# Viral late gene transcription factor 3 (OPG127), Vaccinia virus

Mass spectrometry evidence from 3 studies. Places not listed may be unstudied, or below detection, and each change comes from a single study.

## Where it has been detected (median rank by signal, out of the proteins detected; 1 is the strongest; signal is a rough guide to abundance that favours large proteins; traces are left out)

HFFF-TERT fibroblasts (Homo sapiens with Vaccinia virus); no. 2600 of 7200 (1 study)
THP-1 macrophages (Homo sapiens with Vaccinia virus); no. 2900 of 7200 (1 study)

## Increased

vaccinia virus 6 h vs 18 h mock, in human HFFF-TERT fibroblasts: 8x (n=3)
vaccinia virus 8 h vs 18 h mock, in human HFFF-TERT fibroblasts: 14x (n=3)
vaccinia virus 12 h vs 18 h mock, in human HFFF-TERT fibroblasts: 13x (n=3)
vaccinia virus 18 h vs 18 h mock, in human HFFF-TERT fibroblasts: 13x (n=3)
MG132 (from 2 h after infection) vs no MG132, in vaccinia virus infection at 12 h, in human HFFF-TERT fibroblasts: 2.1x (n=3)
MVA infection (4 h) vs mock-infected, in human HFFF-TERT telomerase-immortalised foreskin fibroblasts: 13x (n=2)
MVA infection (8 h) vs mock-infected, in human HFFF-TERT telomerase-immortalised foreskin fibroblasts: 12x (n=2)
MVA infection (12 h) vs mock-infected, in human HFFF-TERT telomerase-immortalised foreskin fibroblasts: 7.3x (n=2)
MVA infection (18 h) vs mock-infected, in human HFFF-TERT telomerase-immortalised foreskin fibroblasts: 5.2x (n=2)
MVA infection with cytosine arabinoside (18 h) vs mock-infected, in human HFFF-TERT telomerase-immortalised foreskin fibroblasts: 14x (n=2)
vvDD-IL15 vaccinia virus infection vs mock, in human PANC-1 pancreatic carcinoma cells: 8.5x (n=4)
vvDD-IL2 vaccinia virus infection vs mock, in human PANC-1 pancreatic carcinoma cells: 5.7x (n=4)
MVA infection (4 h) vs mock-infected (4 h), in PMA-differentiated human THP-1 macrophages: 26x (n=2)
MVA infection (12 h) vs mock-infected (12 h), in PMA-differentiated human THP-1 macrophages: 69x (n=2)
MVA infection with cytosine arabinoside (12 h) vs mock-infected (12 h), in PMA-differentiated human THP-1 macrophages: 52x (n=2)